**Danio rerio cryba4 (Beta-crystallin A4) [Q52JI7]**

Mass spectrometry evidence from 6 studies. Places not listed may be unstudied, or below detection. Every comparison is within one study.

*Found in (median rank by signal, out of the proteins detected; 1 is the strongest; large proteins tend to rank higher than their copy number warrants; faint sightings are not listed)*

eye [#92 of 1700 (2 studies, 25 to 160)]
embryo [#200 of 1000 (2 studies, 140 to 260)]
larva [#240 of 1300 (1 study)]

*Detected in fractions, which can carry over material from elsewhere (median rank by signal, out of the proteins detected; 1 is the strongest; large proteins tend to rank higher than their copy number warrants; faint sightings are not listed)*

lens, cortex [#25 of 1600 (1 study)]
lens, nucleus [#26 of 1500 (1 study)]

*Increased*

whole eyes of adult zebrafish | bbs1 knockout vs wild type | 2.7-fold (n=4)

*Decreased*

deyolked whole zebrafish larvae | eif2b3 knockout vs wild type | 2.2-fold (n=3)